Danio rerio lims2, LIM domain-containing protein [F1R9E2]

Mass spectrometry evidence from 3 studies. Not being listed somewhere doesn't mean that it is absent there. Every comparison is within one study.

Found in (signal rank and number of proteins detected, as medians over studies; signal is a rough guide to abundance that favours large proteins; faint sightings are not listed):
larva | no. 2400 of 6000 (1 study)
larval trunk | no. 3700 of 6800 (1 study)
embryo | no. 5300 of 7700 (1 study)